Os04g0350100, Cysteine proteinase inhibitor 10 in Oryza sativa

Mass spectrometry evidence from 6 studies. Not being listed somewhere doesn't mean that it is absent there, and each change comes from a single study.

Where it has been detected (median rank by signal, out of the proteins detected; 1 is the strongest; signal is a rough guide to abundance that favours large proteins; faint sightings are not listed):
• shoot: no. 1400 of 4300 (1 study)
• shoot (Oryza sativa with Rhizoctonia solani): no. 1600 of 4300 (1 study)
• cultured cells: no. 1200 of 1900 (1 study)
• leaf: no. 2700 of 6200 (3 studies, 1000 to 3800)

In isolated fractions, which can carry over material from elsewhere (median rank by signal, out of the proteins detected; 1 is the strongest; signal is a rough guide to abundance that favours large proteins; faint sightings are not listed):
• shoot, extracellular vesicles: no. 480 of 3900 (1 study)
• shoot, extracellular vesicles (Oryza sativa with Rhizoctonia solani): no. 650 of 3300 (1 study)

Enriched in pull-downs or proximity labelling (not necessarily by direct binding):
• pull-down from GPX1-overexpressing line vs wild type, in pull-downs from native extracts of 2-week-old rice seedlings: 5.4x (n=3)